**SAOUHSC_02739 (2-dehydropantoate 2-reductase), Staphylococcus aureus**

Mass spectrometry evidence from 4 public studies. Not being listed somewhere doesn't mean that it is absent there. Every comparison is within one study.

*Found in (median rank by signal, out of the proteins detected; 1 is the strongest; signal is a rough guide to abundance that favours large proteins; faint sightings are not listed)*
cultured cells | rank 710 of 1600 (3 studies, 710 to 920)

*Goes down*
monensin-resistant mutant 2 vs susceptible parent strain — Staphylococcus aureus USA300 JE2 strains grown in Mueller-Hinton broth — 1.9x (n=2)
monensin-resistant mutant 4 vs susceptible parent strain — Staphylococcus aureus USA300 JE2 strains grown in Mueller-Hinton broth — 2x (n=2)